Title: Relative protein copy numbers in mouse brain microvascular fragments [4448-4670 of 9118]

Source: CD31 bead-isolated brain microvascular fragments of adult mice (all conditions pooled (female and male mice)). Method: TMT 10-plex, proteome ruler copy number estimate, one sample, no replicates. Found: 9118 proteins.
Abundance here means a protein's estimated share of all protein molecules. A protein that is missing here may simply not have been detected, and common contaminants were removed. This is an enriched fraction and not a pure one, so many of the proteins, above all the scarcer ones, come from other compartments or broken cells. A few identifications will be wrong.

4448. Myzap (Myocardial zonula adherens protein) — 11 ppm
4449. Lrrfip1 (leucine rich repeat (in FLII) interacting protein 1) — 11 ppm
4450. Gmeb2 (Glucocorticoid modulatory element-binding protein 2) — 11 ppm
4451. Mrpl54 (Large ribosomal subunit protein mL54) — 11 ppm
4452. Plekha1 (Pleckstrin homology domain-containing family A member 1) — 11 ppm
4453. Pold1 (DNA polymerase delta catalytic subunit) — 11 ppm
4454. Pgghg (Protein-glucosylgalactosylhydroxylysine glucosidase) — 11 ppm
4455. Tmem63a (Mechanosensitive cation channel TMEM63A) — 11 ppm
4456. Plcl1 (Inactive phospholipase C-like protein 1) — 11 ppm
4457. Rpap3 (RNA polymerase II-associated protein 3) — 11 ppm
4458. Rapgef3 (Rap guanine nucleotide exchange factor (GEF) 3) — 11 ppm
4459. Frmd5 (FERM domain containing 5) — 11 ppm
4460. Pin4 (Peptidyl-prolyl cis-trans isomerase NIMA-interacting 4) — 11 ppm
4461. Rmdn2 (Regulator of microtubule dynamics protein 2) — 11 ppm
4462. Map1b (Microtubule-associated protein 1B) — 11 ppm
4463. Rtn1 (Reticulon-1) — 11 ppm
4464. Hfe (Hereditary hemochromatosis protein homolog) — 11 ppm
4465. Gtf3c3 (general transcription factor IIIC, polypeptide 3) — 11 ppm
4466. Tgfbrap1 (Transforming growth factor-beta receptor-associated protein 1) — 11 ppm
4467. Zc3h11a (Zinc finger CCCH domain-containing protein 11A) — 11 ppm
4468. Hus1 (Checkpoint protein HUS1) — 11 ppm
4469. Ces2g (carboxylesterase 2G) — 11 ppm
4470. Tmem208 (Transmembrane protein 208) — 11 ppm
4471. Parp4 (Protein mono-ADP-ribosyltransferase PARP4) — 11 ppm
4472. Nbea (Neurobeachin) — 11 ppm
4473. Tmem126b (Complex I assembly factor TMEM126B, mitochondrial) — 11 ppm
4474. Max (Protein max) — 11 ppm
4475. Prkce (Protein kinase C epsilon type) — 11 ppm
4476. Sgcb (Beta-sarcoglycan) — 11 ppm
4477. Amph (Amphiphysin) — 11 ppm
4478. Mrs2 (Magnesium transporter MRS2 homolog, mitochondrial) — 11 ppm
4479. Plxnb2 (Plexin-B2) — 11 ppm
4480. Skic2 (Superkiller complex protein 2) — 11 ppm
4481. Nudt16l1 (Tudor-interacting repair regulator protein) — 11 ppm
4482. Bcl10 (B-cell lymphoma/leukemia 10) — 11 ppm
4483. Prpf39 (pre-mRNA processing factor 39) — 11 ppm
4484. Fbxo3 (F-box only protein 3) — 11 ppm
4485. Ppp2r5b (Serine/threonine-protein phosphatase 2A 56 kDa regulatory subunit beta isoform) — 11 ppm
4486. Rbm42 (RNA binding motif protein 42) — 11 ppm
4487. Gk (Glycerol kinase) — 11 ppm
4488. Cnot2 (CCR4-NOT transcription complex subunit 2) — 11 ppm
4489. Utp15 (U3 small nucleolar RNA-associated protein 15 homolog) — 11 ppm
4490. Ripor1 (Rho family-interacting cell polarization regulator 1) — 11 ppm
4491. Fcsk (L-fucose kinase) — 11 ppm
4492. Stn1 (CST complex subunit STN1) — 11 ppm
4493. Sp3 (Transcription factor Sp3) — 11 ppm
4494. Washc4 (WASH complex subunit 4) — 11 ppm
4495. Acss2 (Acetyl-coenzyme A synthetase, cytoplasmic) — 11 ppm
4496. Tpm2 (Tropomyosin beta chain) — 11 ppm
4497. Dph5 (diphthamide biosynthesis 5) — 11 ppm
4498. Aldh1l2 (Mitochondrial 10-formyltetrahydrofolate dehydrogenase) — 11 ppm
4499. Bnip3l (BCL2/adenovirus E1B 19 kDa protein-interacting protein 3-like) — 11 ppm
4500. Ubac1 (ubiquitin associated domain containing 1) — 11 ppm
4501. Nudt16 (nudix hydrolase 16) — 11 ppm
4502. Ttc5 (Tetratricopeptide repeat protein 5) — 11 ppm
4503. Itga4 (integrin alpha 4) — 11 ppm
4504. Agfg2 (ArfGAP with FG repeats 2) — 11 ppm
4505. Amt (Aminomethyltransferase, mitochondrial) — 11 ppm
4506. Chm (choroidermia (RAB escort protein 1)) — 11 ppm
4507. Rrm2b (Ribonucleoside-diphosphate reductase subunit M2 B) — 11 ppm
4508. Dnajb2 (DnaJ homolog subfamily B member 2) — 11 ppm
4509. Cwc22 (Pre-mRNA-splicing factor CWC22 homolog) — 11 ppm
4510. Pcp4 (Calmodulin regulator protein PCP4) — 11 ppm
4511. Amotl2 (Angiomotin-like protein 2) — 11 ppm
4512. Cfap298 (cilia and flagella associate protien 298) — 11 ppm
4513. Ube2j2 (Ubiquitin-conjugating enzyme E2 J2) — 11 ppm
4514. Taf7 (Transcription initiation factor TFIID subunit 7) — 11 ppm
4515. Sf3a2 (splicing factor 3a, subunit 2) — 11 ppm
4516. Ctsf (Cathepsin F) — 11 ppm
4517. Nfat5 (Nuclear factor of activated T-cells 5) — 11 ppm
4518. Btaf1 (B-TFIID TATA-box binding protein associated factor 1) — 11 ppm
4519. Efr3a (Protein EFR3 homolog A) — 11 ppm
4520. Strn3 (striatin, calmodulin binding protein 3) — 11 ppm
4521. Hspbap1 (HSPB1-associated protein 1) — 11 ppm
4522. Ccdc88a (Girdin) — 11 ppm
4523. Sbf2 (SET binding factor 2) — 11 ppm
4524. Itgb1bp1 (Integrin beta-1-binding protein 1) — 11 ppm
4525. Prnp (Major prion protein) — 11 ppm
4526. Tpcn1 (Two pore calcium channel protein 1) — 11 ppm
4527. Igkv10-95 (immunoglobulin kappa variable 10-95) — 11 ppm
4528. Ces1c (Carboxylesterase 1C) — 11 ppm
4529. Rbmxl1 (RNA binding motif protein, X-linked-like-1) — 11 ppm
4530. Mbd3 (Methyl-CpG-binding domain protein 3) — 11 ppm
4531. Acp6 (Lysophosphatidic acid phosphatase type 6) — 11 ppm
4532. Mtrfr (Mitochondrial translation release factor in rescue) — 11 ppm
4533. Pold2 (DNA polymerase delta subunit 2) — 11 ppm
4534. Mkrn2 (E3 ubiquitin-protein ligase makorin-2) — 11 ppm
4535. Tlk2 (Serine/threonine-protein kinase tousled-like 2) — 11 ppm
4536. Rps6kb1 (Ribosomal protein S6 kinase beta-1) — 11 ppm
4537. Tubb3 (Tubulin beta-3 chain) — 11 ppm
4538. Dnttip2 (Deoxynucleotidyltransferase terminal-interacting protein 2) — 11 ppm
4539. Tmem35a (Novel acetylcholine receptor chaperone) — 11 ppm
4540. Cbln2 (Cerebellin-2) — 11 ppm
4541. Scarb1 (Scavenger receptor class B member 1) — 11 ppm
4542. Cpsf1 (Cleavage and polyadenylation specificity factor subunit 1) — 11 ppm
4543. Zfyve19 (Abscission/NoCut checkpoint regulator) — 11 ppm
4544. Stim2 (stromal interaction molecule 2) — 11 ppm
4545. Mmrn2 (Multimerin-2) — 11 ppm
4546. Mrpl20 (mitochondrial ribosomal protein L20) — 11 ppm
4547. Itgb3 (Integrin beta-3) — 11 ppm
4548. Pisd (phosphatidylserine decarboxylase) — 11 ppm
4549. Ikbkg (inhibitor of kappaB kinase gamma) — 11 ppm
4550. Atxn3 (Ataxin-3) — 11 ppm
4551. P3h1 (Prolyl 3-hydroxylase 1) — 11 ppm
4552. Flad1 (FAD synthase) — 11 ppm
4553. Pnkd (Probable thioesterase PNKD) — 11 ppm
4554. Cog5 (Conserved oligomeric Golgi complex subunit 5) — 11 ppm
4555. Foxk1 (Forkhead box protein K1) — 11 ppm
4556. Xpc (DNA repair protein complementing XP-C cells homolog) — 11 ppm
4557. Rnaseh2b (Ribonuclease H2 subunit B) — 11 ppm
4558. Trmt61a (tRNA (adenine(58)-N(1))-methyltransferase catalytic subunit TRMT61A) — 11 ppm
4559. Mtmr10 (Myotubularin-related protein 10) — 11 ppm
4560. L2hgdh (L-2-hydroxyglutarate dehydrogenase, mitochondrial) — 11 ppm
4561. Pelo (Protein pelota homolog) — 11 ppm
4562. Ogfr (Opioid growth factor receptor) — 11 ppm
4563. Fhod1 (FH1/FH2 domain-containing protein 1) — 11 ppm
4564. Abcd2 (ATP-binding cassette sub-family D member 2) — 11 ppm
4565. Astn1 (Astrotactin-1) — 11 ppm
4566. Gak (cyclin G associated kinase) — 11 ppm
4567. Strada (STE20-related kinase adapter protein alpha) — 11 ppm
4568. Cd2bp2 (CD2 antigen cytoplasmic tail-binding protein 2) — 11 ppm
4569. Mrps10 (mitochondrial ribosomal protein S10) — 11 ppm
4570. Anapc4 (Anaphase-promoting complex subunit 4) — 11 ppm
4571. Nvl (Nuclear valosin-containing protein-like) — 11 ppm
4572. Kl (Klotho) — 11 ppm
4573. Usp15 (Ubiquitin carboxyl-terminal hydrolase 15) — 11 ppm
4574. Syt7 (synaptotagmin VII) — 11 ppm
4575. Ptprj (protein tyrosine phosphatase, receptor type, J) — 11 ppm
4576. Ldlrap1 (Low density lipoprotein receptor adapter protein 1) — 11 ppm
4577. Als2 (Alsin) — 11 ppm
4578. Gldc (Glycine dehydrogenase (decarboxylating), mitochondrial) — 11 ppm
4579. Nphp1 (nephronophthisis 1 (juvenile) homolog (human)) — 11 ppm
4580. Sdhc (succinate dehydrogenase complex, subunit C, integral membrane protein) — 11 ppm
4581. Nopchap1 (NOP protein chaperone 1) — 11 ppm
4582. Robo4 (Roundabout homolog 4) — 11 ppm
4583. Ecsit (ECSIT signalling integrator) — 11 ppm
4584. Terf2ip (Telomeric repeat-binding factor 2-interacting protein 1) — 11 ppm
4585. Morf4l2 (Mortality factor 4-like protein 2) — 11 ppm
4586. Dnajc16 (DnaJ homolog subfamily C member 16) — 11 ppm
4587. Nhsl2 (NHS-like protein 2) — 11 ppm
4588. Steap4 (Metalloreductase STEAP4) — 11 ppm
4589. Tpd52l1 (tumor protein D52-like 1) — 11 ppm
4590. Otud4 (OTU domain containing 4) — 11 ppm
4591. Ncoa5 (nuclear receptor coactivator 5) — 11 ppm
4592. Yap1 (Transcriptional coactivator YAP1) — 11 ppm
4593. Cyth4 (Cytohesin-4) — 11 ppm
4594. Ints3 (integrator complex subunit 3) — 11 ppm
4595. Borcs8 (BLOC-1 related complex subunit 8) — 11 ppm
4596. Mov10 (Mov10 RISC complex RNA helicase) — 11 ppm
4597. Nelfe (Negative elongation factor E) — 11 ppm
4598. Znf593 (Zinc finger protein 593) — 11 ppm
4599. Mrps18a (mitochondrial ribosomal protein S18A) — 11 ppm
4600. Slc26a11 (Sodium-independent sulfate anion transporter) — 11 ppm
4601. Sec24a (Sec24 related gene family, member A (S. cerevisiae)) — 11 ppm
4602. Zcchc8 (zinc finger, CCHC domain containing 8) — 11 ppm
4603. Rpf2 (ribosome production factor 2 homolog) — 11 ppm
4604. Ciao1 (Probable cytosolic iron-sulfur protein assembly protein CIAO1) — 11 ppm
4605. Fryl (FRY like transcription coactivator) — 11 ppm
4606. Plekho1 (pleckstrin homology domain containing, family O member 1) — 11 ppm
4607. Elp4 (Elongator complex protein 4) — 11 ppm
4608. Mcm7 (DNA replication licensing factor MCM7) — 11 ppm
4609. Septin2 (septin 2) — 11 ppm
4610. Tor4a (Torsin-4A) — 11 ppm
4611. Nle1 (Notchless protein homolog 1) — 11 ppm
4612. B3galt6 (Beta-1,3-galactosyltransferase 6) — 11 ppm
4613. Actn2 (Alpha-actinin-2) — 11 ppm
4614. Pex6 (Peroxisomal ATPase PEX6) — 11 ppm
4615. Pfdn5 (Prefoldin subunit 5) — 11 ppm
4616. Ppp6r3 (protein phosphatase 6, regulatory subunit 3) — 11 ppm
4617. Leo1 (RNA polymerase-associated protein LEO1) — 11 ppm
4618. Fchsd2 (F-BAR and double SH3 domains protein 2) — 11 ppm
4619. Fra10ac1 (Protein FRA10AC1 homolog) — 11 ppm
4620. Sde2 (Splicing regulator SDE2) — 11 ppm
4621. Polg (polymerase (DNA directed), gamma) — 11 ppm
4622. Rasa1 (RAS p21 protein activator 1) — 11 ppm
4623. Upf3a (UPF3 regulator of nonsense transcripts homolog A (yeast)) — 11 ppm
4624. Dapp1 (Dual adapter for phosphotyrosine and 3-phosphotyrosine and 3-phosphoinositide) — 11 ppm
4625. Ube2o ((E3-independent) E2 ubiquitin-conjugating enzyme UBE2O) — 11 ppm
4626. Ate1 (Arginyl-tRNA--protein transferase 1) — 11 ppm
4627. Isg20l2 (interferon stimulated exonuclease gene 20-like 2) — 11 ppm
4628. Pik3r4 (Phosphoinositide 3-kinase regulatory subunit 4) — 11 ppm
4629. Vrk3 (Serine/threonine-protein kinase VRK3) — 11 ppm
4630. Mtx3 (metaxin 3) — 11 ppm
4631. Tsga10 (testis specific 10) — 11 ppm
4632. Riox1 (Ribosomal oxygenase 1) — 11 ppm
4633. Tcp11l1 (T-complex protein 11-like protein 1) — 11 ppm
4634. Apcdd1 (Protein APCDD1) — 10 ppm
4635. Cnpy4 (Protein canopy homolog 4) — 10 ppm
4636. Cdc42ep3 (CDC42 effector protein (Rho GTPase binding) 3) — 10 ppm
4637. Ptcd1 (Pentatricopeptide repeat-containing protein 1, mitochondrial) — 10 ppm
4638. Cib1 (calcium and integrin binding 1 (calmyrin)) — 10 ppm
4639. Arih2 (E3 ubiquitin-protein ligase ARIH2) — 10 ppm
4640. Mau2 (MAU2 chromatid cohesion factor homolog) — 10 ppm
4641. Shroom4 (Protein Shroom4) — 10 ppm
4642. Xpo4 (exportin 4) — 10 ppm
4643. Rnf130 (ring finger protein 130) — 10 ppm
4644. Lhpp (Phospholysine phosphohistidine inorganic pyrophosphate phosphatase) — 10 ppm
4645. Hltf (Helicase-like transcription factor) — 10 ppm
4646. Cyb5d2 (Neuferricin) — 10 ppm
4647. Pde1a (Dual specificity calcium/calmodulin-dependent 3',5'-cyclic nucleotide phosphodiesterase 1A) — 10 ppm
4648. Pbrm1 (polybromo 1) — 10 ppm
4649. Rbm10 (RNA-binding protein 10) — 10 ppm
4650. Kng1 (kininogen 1) — 10 ppm
4651. Mtss1 (MTSS I-BAR domain containing 1) — 10 ppm
4652. Amot (Angiomotin) — 10 ppm
4653. Syt15 (Synaptotagmin-15) — 10 ppm
4654. Cox19 (cytochrome c oxidase assembly protein 19) — 10 ppm
4655. Pxk (PX domain containing serine/threonine kinase) — 10 ppm
4656. Thtpa (Thiamine-triphosphatase) — 10 ppm
4657. Man1b1 (Endoplasmic reticulum mannosyl-oligosaccharide 1,2-alpha-mannosidase) — 10 ppm
4658. Atp4a (ATPase, H+/K+ exchanging, gastric, alpha polypeptide) — 10 ppm
4659. Ccm2 (Cerebral cavernous malformations protein 2 homolog) — 10 ppm
4660. Phkb (Phosphorylase b kinase regulatory subunit beta) — 10 ppm
4661. Tmem230 (Transmembrane protein 230) — 10 ppm
4662. Zcchc17 (Zinc finger CCHC domain-containing protein 17) — 10 ppm
4663. Rsbn1l (round spermatid basic protein 1-like) — 10 ppm
4664. Ppp1r12a (Protein phosphatase 1 regulatory subunit 12A) — 10 ppm
4665. Kdm3a (Lysine-specific demethylase 3A) — 10 ppm
4666. Ap1s1 (adaptor protein complex AP-1, sigma 1) — 10 ppm
4667. Kifap3 (Kinesin-associated protein 3) — 10 ppm
4668. Ppp2r1b (Serine/threonine-protein phosphatase 2A 65 kDa regulatory subunit A beta isoform) — 10 ppm
4669. Rexo4 (REX4, 3'-5' exonuclease) — 10 ppm
4670. Taf15 (TATA-box binding protein associated factor 15) — 10 ppm